**Schizosaccharomyces pombe erg1 – Squalene epoxidase erg1**

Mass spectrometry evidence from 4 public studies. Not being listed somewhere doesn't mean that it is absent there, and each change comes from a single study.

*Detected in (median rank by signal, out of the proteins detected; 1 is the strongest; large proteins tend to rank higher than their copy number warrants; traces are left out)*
cultured cells — rank 480 of 1800 (4 studies, 350 to 640)

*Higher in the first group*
thiamine (4 h, slp1 repression) vs 0 h — fission yeast p41-nmt1:slp1 cells grown in EMM — 2.1-fold (n=4)
thiamine (5 h, slp1 repression) vs 0 h — fission yeast p41-nmt1:slp1 cells grown in EMM — 2.2-fold (n=4)
thiamine (6 h, slp1 repression) vs 0 h — fission yeast p41-nmt1:slp1 cells grown in EMM — 2.7-fold (n=4)